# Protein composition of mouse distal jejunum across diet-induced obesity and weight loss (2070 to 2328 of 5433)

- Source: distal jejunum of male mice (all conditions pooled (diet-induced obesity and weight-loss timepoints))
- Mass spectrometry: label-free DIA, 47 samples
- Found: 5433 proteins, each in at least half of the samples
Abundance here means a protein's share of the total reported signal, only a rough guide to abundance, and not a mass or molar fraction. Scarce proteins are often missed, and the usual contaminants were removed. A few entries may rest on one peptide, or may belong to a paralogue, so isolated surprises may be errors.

| rank | symbol | protein | amount (ppm) |
| --- | --- | --- | --- |
| 2070 | Cdipt | CDP-diacylglycerol--inositol 3-phosphatidyltransferase | 32 |
| 2071 | Cfap20 | Cilia- and flagella-associated protein 20 | 32 |
| 2072 | Erh | Enhancer of rudimentary homolog | 32 |
| 2073 | Gtf2a1 | Transcription initiation factor IIA subunit 1 | 32 |
| 2074 | Rnf170 | E3 ubiquitin-protein ligase RNF170 | 32 |
| 2075 | Pcbp1 | Poly(rC)-binding protein 1 | 32 |
| 2076 | Csnk2a2 | Casein kinase II subunit alpha' | 32 |
| 2077 | Man1b1 | Endoplasmic reticulum mannosyl-oligosaccharide 1,2-alpha-mannosidase | 32 |
| 2078 | Atad3a | ATPase family AAA domain-containing protein 3A | 32 |
| 2079 | Rab18 | Ras-related protein Rab-18 | 32 |
| 2080 | Aldh18a1 | Delta-1-pyrroline-5-carboxylate synthase | 32 |
| 2081 | Csf1r | Macrophage colony-stimulating factor 1 receptor | 32 |
| 2082 | Cnot9 | CCR4-NOT transcription complex subunit 9 | 32 |
| 2083 | Trpc4 | Short transient receptor potential channel 4 | 32 |
| 2084 | Ndufb5 | NADH dehydrogenase [ubiquinone] 1 beta subcomplex subunit 5, mitochondrial | 32 |
| 2085 | Fam83h | Protein FAM83H | 32 |
| 2086 | Cul1 | Cullin-1 | 31 |
| 2087 | Fam3a | Protein FAM3A | 31 |
| 2088 | Tmem120a | Transmembrane protein 120A | 31 |
| 2089 | Mov10 | Putative helicase MOV-10 | 31 |
| 2090 | Cct6a | T-complex protein 1 subunit zeta | 31 |
| 2091 | Usp9x | Ubiquitin carboxyl-terminal hydrolase 9X | 31 |
| 2092 | Isoc2b | Isochorismatase domain-containing protein 2B | 31 |
| 2093 | Nucb2 | Nucleobindin-2 | 31 |
| 2094 | Eif3j1/Eif3j2 | Eukaryotic translation initiation factor 3 subunit J-A | 31 |
| 2095 | Ambp | Protein AMBP | 31 |
| 2096 | Eea1 | Early endosome antigen 1 | 31 |
| 2097 | Map2k2 | Dual specificity mitogen-activated protein kinase kinase 2 | 31 |
| 2098 | Tppp3 | Tubulin polymerization-promoting protein family member 3 | 31 |
| 2099 | Gtpbp1 | GTP-binding protein 1 | 31 |
| 2100 | Cd34 | Hematopoietic progenitor cell antigen CD34 | 31 |
| 2101 | Polr3c | DNA-directed RNA polymerase III subunit RPC3 | 31 |
| 2102 | Eps15l1 | Epidermal growth factor receptor substrate 15-like 1 | 31 |
| 2103 | Tapbpl | Tapasin-related protein | 31 |
| 2104 | Mettl26 | Methyltransferase-like 26 | 31 |
| 2105 | Myo18a | Unconventional myosin-XVIIIa | 31 |
| 2106 | Rbp7 | Retinoid-binding protein 7 | 31 |
| 2107 | Psmd14 | 26S proteasome non-ATPase regulatory subunit 14 | 31 |
| 2108 | Echdc1 | Ethylmalonyl-CoA decarboxylase | 31 |
| 2109 | Apip | Methylthioribulose-1-phosphate dehydratase | 31 |
| 2110 | Plekha6 | Pleckstrin homology domain-containing family A member 6 | 31 |
| 2111 | Ifitm3 | Interferon-induced transmembrane protein 3 | 31 |
| 2112 | Alox5ap | Arachidonate 5-lipoxygenase-activating protein | 31 |
| 2113 | Supt5h | Transcription elongation factor SPT5 | 31 |
| 2114 | Abcg8 | ATP-binding cassette sub-family G member 8 | 30 |
| 2115 | Sult2b1 | Sulfotransferase 2B1 | 30 |
| 2116 | Vamp3 | Vesicle-associated membrane protein 3 | 30 |
| 2117 | Tktl2 | Transketolase-like protein 2 | 30 |
| 2118 | Hmgb1 | High mobility group protein B1 | 30 |
| 2119 | Mcu | Calcium uniporter protein, mitochondrial | 30 |
| 2120 | Pmm1 | Phosphomannomutase 1 | 30 |
| 2121 | Celsr3 | Cadherin EGF LAG seven-pass G-type receptor 3 | 30 |
| 2122 | Necap2 | Adaptin ear-binding coat-associated protein 2 | 30 |
| 2123 | Rrm2 | Ribonucleoside-diphosphate reductase subunit M2 | 30 |
| 2124 | Pa2g4 | Proliferation-associated protein 2G4 | 30 |
| 2125 | Dnajc3 | DnaJ homolog subfamily C member 3 | 30 |
| 2126 | Pdcd10 | Programmed cell death protein 10 | 30 |
| 2127 | Gchfr | GTP cyclohydrolase 1 feedback regulatory protein | 30 |
| 2128 | Septin2 | Septin-2 | 30 |
| 2129 | Tmem41a | Transmembrane protein 41A | 30 |
| 2130 | Epb41l2 | Band 4.1-like protein 2 | 30 |
| 2131 | Rpl22l1 | Ribosomal protein eL22-like 1 | 30 |
| 2132 | Adam17 | Disintegrin and metalloproteinase domain-containing protein 17 | 30 |
| 2133 | Ndufa6 | NADH dehydrogenase [ubiquinone] 1 alpha subcomplex subunit 6 | 30 |
| 2134 | Vmp1 | Vacuole membrane protein 1 | 30 |
| 2135 | Oplah | 5-oxoprolinase | 30 |
| 2136 | Ddah1 | N(G),N(G)-dimethylarginine dimethylaminohydrolase 1 | 30 |
| 2137 | Tax1bp1 | Tax1-binding protein 1 homolog | 30 |
| 2138 | Ostf1 | Osteoclast-stimulating factor 1 | 30 |
| 2139 | Elapor1 | Endosome/lysosome-associated apoptosis and autophagy regulator 1 | 30 |
| 2140 | Nagk | N-acetyl-D-glucosamine kinase | 30 |
| 2141 | Camk2b | Calcium/calmodulin-dependent protein kinase type II subunit beta | 30 |
| 2142 | Pgk2 | Phosphoglycerate kinase 2 | 30 |
| 2143 | Tra2b | Transformer-2 protein homolog beta | 30 |
| 2144 | Mpc1 | Mitochondrial pyruvate carrier 1 | 30 |
| 2145 | Irf6 | Interferon regulatory factor 6 | 30 |
| 2146 | Slc16a10 | Monocarboxylate transporter 10 | 30 |
| 2147 | Cd55 | Complement decay-accelerating factor, GPI-anchored | 30 |
| 2148 | Tymp | Thymidine phosphorylase | 30 |
| 2149 | Poldip2 | Polymerase delta-interacting protein 2 | 30 |
| 2150 | Mcfd2 | Multiple coagulation factor deficiency protein 2 homolog | 30 |
| 2151 | Mrps28 | Small ribosomal subunit protein bS1m | 30 |
| 2152 | Acot12 | Acetyl-coenzyme A thioesterase | 30 |
| 2153 | Fnta | Protein farnesyltransferase/geranylgeranyltransferase type-1 subunit alpha | 30 |
| 2154 | Copg2 | Coatomer subunit gamma-2 | 30 |
| 2155 | As3mt | Arsenite methyltransferase | 30 |
| 2156 | Fuca2 | Plasma alpha-L-fucosidase | 30 |
| 2157 | Acot8 | Acyl-coenzyme A thioesterase 8 | 30 |
| 2158 | Ndufa12 | NADH dehydrogenase [ubiquinone] 1 alpha subcomplex subunit 12 | 30 |
| 2159 | Sfxn3 | Sideroflexin-3 | 30 |
| 2160 | Acaca | Acetyl-CoA carboxylase 1 | 30 |
| 2161 | Cab39 | Calcium-binding protein 39 | 30 |
| 2162 | Hint1 | Adenosine 5'-monophosphoramidase HINT1 | 29 |
| 2163 | Crym | Ketimine reductase mu-crystallin | 29 |
| 2164 | Mcm3 | DNA replication licensing factor MCM3 | 29 |
| 2165 | Inhca | Inhibitor of carbonic anhydrase | 29 |
| 2166 | Lrpprc | Leucine-rich PPR motif-containing protein, mitochondrial | 29 |
| 2167 | Smchd1 | Structural maintenance of chromosomes flexible hinge domain-containing protein 1 | 29 |
| 2168 | Hmbs | Porphobilinogen deaminase | 29 |
| 2169 | Soat2 | Sterol O-acyltransferase 2 | 29 |
| 2170 | Fam210a | Protein FAM210A | 29 |
| 2171 | Mfge8 | Lactadherin | 29 |
| 2172 | Nhlrc2 | NHL repeat-containing protein 2 | 29 |
| 2173 | Ndufa1 | NADH dehydrogenase [ubiquinone] 1 alpha subcomplex subunit 1 | 29 |
| 2174 | Ago2 | Protein argonaute-2 | 29 |
| 2175 | Plekho2 | Pleckstrin homology domain-containing family O member 2 | 29 |
| 2176 | Slc9a3 | Sodium/hydrogen exchanger 3 | 29 |
| 2177 | Plg | Plasminogen | 29 |
| 2178 | Anks4b | Ankyrin repeat and SAM domain-containing protein 4B | 29 |
| 2179 | Pdhx | Pyruvate dehydrogenase protein X component, mitochondrial | 29 |
| 2180 | Asap1 | Arf-GAP with SH3 domain, ANK repeat and PH domain-containing protein 1 | 29 |
| 2181 | Gng5 | Guanine nucleotide-binding protein G(I)/G(S)/G(O) subunit gamma-5 | 29 |
| 2182 | Mst1r | Macrophage-stimulating protein receptor | 29 |
| 2183 | Rap2c | Ras-related protein Rap-2c | 29 |
| 2184 | Oxsr1 | Serine/threonine-protein kinase OSR1 | 29 |
| 2185 | Lmf1 | Lipase maturation factor 1 | 29 |
| 2186 | Ca1 | Carbonic anhydrase 1 | 29 |
| 2187 | Psmd6 | 26S proteasome non-ATPase regulatory subunit 6 | 29 |
| 2188 | Ptges3 | Prostaglandin E synthase 3 | 29 |
| 2189 | Stx5 | Syntaxin-5 | 29 |
| 2190 | Isoc2a | Isochorismatase domain-containing protein 2A | 29 |
| 2191 | Psmd4 | 26S proteasome non-ATPase regulatory subunit 4 | 29 |
| 2192 | Rraga | Ras-related GTP-binding protein A | 29 |
| 2193 | Psmd12 | 26S proteasome non-ATPase regulatory subunit 12 | 29 |
| 2194 | Idh3a | Isocitrate dehydrogenase [NAD] subunit alpha, mitochondrial | 29 |
| 2195 | Son | Protein SON | 29 |
| 2196 | Fah | Fumarylacetoacetase | 29 |
| 2197 | Cd2ap | CD2-associated protein | 29 |
| 2198 | Rabggta | Geranylgeranyl transferase type-2 subunit alpha | 29 |
| 2199 | D17h6s53e | Uncharacterized protein C6orf47 homolog | 29 |
| 2200 | Rps6ka1 | Ribosomal protein S6 kinase alpha-1 | 29 |
| 2201 | Sspn | Sarcospan | 28 |
| 2202 | Snap25 | Synaptosomal-associated protein 25 | 28 |
| 2203 | Srsf2 | Serine/arginine-rich splicing factor 2 | 28 |
| 2204 | Eif3g | Eukaryotic translation initiation factor 3 subunit G | 28 |
| 2205 | Strn3 | Striatin-3 | 28 |
| 2206 | P10404 | MLV-related proviral Env polyprotein | 28 |
| 2207 | Psmd11 | 26S proteasome non-ATPase regulatory subunit 11 | 28 |
| 2208 | Psmd8 | 26S proteasome non-ATPase regulatory subunit 8 | 28 |
| 2209 | Tm2d3 | TM2 domain-containing protein 3 | 28 |
| 2210 | Sf3a3 | Splicing factor 3A subunit 3 | 28 |
| 2211 | Tubb2a | Tubulin beta-2A chain | 28 |
| 2212 | Atp6v1a | V-type proton ATPase catalytic subunit A | 28 |
| 2213 | Cyp2d11 | Cytochrome P450 2D11 | 28 |
| 2214 | Cideb | Lipid transferase CIDEB | 28 |
| 2215 | Ubap1 | Ubiquitin-associated protein 1 | 28 |
| 2216 | C1qa | Complement C1q subcomponent subunit A | 28 |
| 2217 | Myo5b | Unconventional myosin-Vb | 28 |
| 2218 | Galnt4 | Polypeptide N-acetylgalactosaminyltransferase 4 | 28 |
| 2219 | Ndufb7 | NADH dehydrogenase [ubiquinone] 1 beta subcomplex subunit 7 | 28 |
| 2220 | Itga8 | Integrin alpha-8 | 28 |
| 2221 | Etfa | Electron transfer flavoprotein subunit alpha, mitochondrial | 28 |
| 2222 | Atp5mj | ATP synthase F(0) complex subunit j, mitochondrial | 28 |
| 2223 | P2rx1 | P2X purinoceptor 1 | 28 |
| 2224 | Rbm22 | Pre-mRNA-splicing factor RBM22 | 28 |
| 2225 | Ero1b | ERO1-like protein beta | 28 |
| 2226 | Stx4 | Syntaxin-4 | 28 |
| 2227 | Ilf3 | Interleukin enhancer-binding factor 3 | 28 |
| 2228 | Pgghg | Protein-glucosylgalactosylhydroxylysine glucosidase | 28 |
| 2229 | Eif3c | Eukaryotic translation initiation factor 3 subunit C | 28 |
| 2230 | H2-Eb1 | H-2 class II histocompatibility antigen, E-S beta chain | 28 |
| 2231 | St13 | Hsc70-interacting protein | 28 |
| 2232 | Ranbp9 | Ran-binding protein 9 | 28 |
| 2233 | Nadk | NAD kinase | 28 |
| 2234 | Itm2b | Integral membrane protein 2B | 28 |
| 2235 | Btf3l4 | Transcription factor BTF3 homolog 4 | 28 |
| 2236 | Trmt112 | Multifunctional methyltransferase subunit TRM112-like protein | 28 |
| 2237 | Clca3a1 | Calcium-activated chloride channel regulator 3A-1 | 28 |
| 2238 | Lgmn | Legumain | 28 |
| 2239 | Acot7 | Cytosolic acyl coenzyme A thioester hydrolase | 28 |
| 2240 | Crkl | Crk-like protein | 28 |
| 2241 | Rprd1b | Regulation of nuclear pre-mRNA domain-containing protein 1B | 28 |
| 2242 | Polr2e | DNA-directed RNA polymerases I, II, and III subunit RPABC1 | 28 |
| 2243 | Dnmt1 | DNA (cytosine-5)-methyltransferase 1 | 28 |
| 2244 | Pigk | GPI-anchor transamidase | 28 |
| 2245 | Naprt | Nicotinate phosphoribosyltransferase | 28 |
| 2246 | Srsf6 | Serine/arginine-rich splicing factor 6 | 28 |
| 2247 | Ccar2 | Cell cycle and apoptosis regulator protein 2 | 28 |
| 2248 | Igfbp7 | Insulin-like growth factor-binding protein 7 | 28 |
| 2249 | Lasp1 | LIM and SH3 domain protein 1 | 28 |
| 2250 | Lars1 | Leucine--tRNA ligase, cytoplasmic | 28 |
| 2251 | Wdr12 | Ribosome biogenesis protein WDR12 | 28 |
| 2252 | Gsta3 | Glutathione S-transferase A3 | 27 |
| 2253 | Tubb3 | Tubulin beta-3 chain | 27 |
| 2254 | Baiap2l1 | BAR/IMD domain-containing adapter protein 2-like 1 | 27 |
| 2255 | Prpsap2 | Phosphoribosyl pyrophosphate synthase-associated protein 2 | 27 |
| 2256 | Nexn | Nexilin | 27 |
| 2257 | Vasp | Vasodilator-stimulated phosphoprotein | 27 |
| 2258 | Acp3 | Prostatic acid phosphatase | 27 |
| 2259 | Tmem41b | Transmembrane protein 41B | 27 |
| 2260 | Trim31 | E3 ubiquitin-protein ligase TRIM31 | 27 |
| 2261 | Ceacam18 | Cell adhesion molecule CEACAM18 | 27 |
| 2262 | Cherp | Calcium homeostasis endoplasmic reticulum protein | 27 |
| 2263 | Atm | Serine-protein kinase ATM | 27 |
| 2264 | Psmd5 | 26S proteasome non-ATPase regulatory subunit 5 | 27 |
| 2265 | Txnl4a | Thioredoxin-like protein 4A | 27 |
| 2266 | Higd1a | HIG1 domain family member 1A, mitochondrial | 27 |
| 2267 | Ostc | Oligosaccharyltransferase complex subunit OSTC | 27 |
| 2268 | St3gal4 | CMP-N-acetylneuraminate-beta-galactosamide-alpha-2,3-sialyltransferase 4 | 27 |
| 2269 | Cyfip1 | Cytoplasmic FMR1-interacting protein 1 | 27 |
| 2270 | Acad11 | Acyl-CoA dehydrogenase family member 11 | 27 |
| 2271 | P01750 | Ig heavy chain V region 102 | 27 |
| 2272 | Dhx15 | ATP-dependent RNA helicase DHX15 | 27 |
| 2273 | Adpgk | ADP-dependent glucokinase | 27 |
| 2274 | Cept1 | Choline/ethanolaminephosphotransferase 1 | 27 |
| 2275 | Pfdn6 | Prefoldin subunit 6 | 27 |
| 2276 | Hibadh | 3-hydroxyisobutyrate dehydrogenase, mitochondrial | 27 |
| 2277 | Gars1 | Glycine--tRNA ligase | 27 |
| 2278 | Aqp11 | Aquaporin-11 | 27 |
| 2279 | Ilrun | Protein ILRUN | 27 |
| 2280 | Prkacb | cAMP-dependent protein kinase catalytic subunit beta | 27 |
| 2281 | Lad1 | Ladinin-1 | 27 |
| 2282 | Cops8 | COP9 signalosome complex subunit 8 | 27 |
| 2283 | Cds2 | Phosphatidate cytidylyltransferase 2 | 27 |
| 2284 | Qars1 | Glutamine--tRNA ligase | 27 |
| 2285 | Arpc5l | Actin-related protein 2/3 complex subunit 5-like protein | 27 |
| 2286 | Maip1 | m-AAA protease-interacting protein 1, mitochondrial | 27 |
| 2287 | Mrpl19 | Large ribosomal subunit protein bL19m | 27 |
| 2288 | Sorl1 | Sortilin-related receptor | 27 |
| 2289 | P18524 | Ig heavy chain V region RF | 27 |
| 2290 | Yes1 | Tyrosine-protein kinase Yes | 27 |
| 2291 | Dcaf8 | DDB1- and CUL4-associated factor 8 | 27 |
| 2292 | Plpp1 | Phospholipid phosphatase 1 | 27 |
| 2293 | Rplp2 | Large ribosomal subunit protein P2 | 27 |
| 2294 | Tjp1 | Tight junction protein 1 | 27 |
| 2295 | Mrpl43 | Large ribosomal subunit protein mL43 | 27 |
| 2296 | Camk1 | Calcium/calmodulin-dependent protein kinase type 1 | 27 |
| 2297 | Nudt16l1 | Tudor-interacting repair regulator protein | 27 |
| 2298 | Smpd3 | Sphingomyelin phosphodiesterase 3 | 27 |
| 2299 | Praf2 | PRA1 family protein 2 | 26 |
| 2300 | Lamtor3 | Ragulator complex protein LAMTOR3 | 26 |
| 2301 | Rangap1 | Ran GTPase-activating protein 1 | 26 |
| 2302 | Gcat | 2-amino-3-ketobutyrate coenzyme A ligase, mitochondrial | 26 |
| 2303 | Rab32 | Ras-related protein Rab-32 | 26 |
| 2304 | Fbln2 | Fibulin-2 | 26 |
| 2305 | Ephb4 | Ephrin type-B receptor 4 | 26 |
| 2306 | Tifa | TRAF-interacting protein with FHA domain-containing protein A | 26 |
| 2307 | Lias | Lipoyl synthase, mitochondrial | 26 |
| 2308 | Slc33a1 | Acetyl-coenzyme A transporter 1 | 26 |
| 2309 | Mpp1 | 55 kDa erythrocyte membrane protein | 26 |
| 2310 | Rragc | Ras-related GTP-binding protein C | 26 |
| 2311 | Itih5 | Inter-alpha-trypsin inhibitor heavy chain H5 | 26 |
| 2312 | Trmt1l | tRNA (guanine(27)-N(2))-dimethyltransferase | 26 |
| 2313 | Asrgl1 | Isoaspartyl peptidase/L-asparaginase | 26 |
| 2314 | Tmed5 | Transmembrane emp24 domain-containing protein 5 | 26 |
| 2315 | Chd4 | Chromodomain-helicase-DNA-binding protein 4 | 26 |
| 2316 | Hdlbp | Vigilin | 26 |
| 2317 | Fermt1 | Fermitin family homolog 1 | 26 |
| 2318 | Sfpq | Splicing factor, proline- and glutamine-rich | 26 |
| 2319 | Nudt5 | ADP-sugar pyrophosphatase | 26 |
| 2320 | Actr10 | Actin-related protein 10 | 26 |
| 2321 | Mospd2 | Motile sperm domain-containing protein 2 | 26 |
| 2322 | Cd163 | Scavenger receptor cysteine-rich type 1 protein M130 | 26 |
| 2323 | Dhrs1 | Dehydrogenase/reductase SDR family member 1 | 26 |
| 2324 | Trim26 | Tripartite motif-containing protein 26 | 26 |
| 2325 | Srp54 | Signal recognition particle subunit SRP54 | 26 |
| 2326 | Hip1r | Huntingtin-interacting protein 1-related protein | 26 |
| 2327 | Renbp | N-acylglucosamine 2-epimerase | 26 |
| 2328 | Rnf13 | E3 ubiquitin-protein ligase RNF13 | 26 |